## glyA (Serine hydroxymethyltransferase) in Enterococcus faecalis [Q831F9]

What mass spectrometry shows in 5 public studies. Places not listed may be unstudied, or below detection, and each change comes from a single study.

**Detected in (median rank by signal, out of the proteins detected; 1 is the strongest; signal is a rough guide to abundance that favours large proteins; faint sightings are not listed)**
cultured cells; no. 170 of 1700 (3 studies, 160 to 440)
biofilm (Proteus mirabilis with Enterococcus faecalis); no. 400 of 5000 (1 study)

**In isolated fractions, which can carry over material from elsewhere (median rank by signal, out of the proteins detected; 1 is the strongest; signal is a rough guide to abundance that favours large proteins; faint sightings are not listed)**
cultured cells, soluble fraction; no. 220 of 1500 (1 study)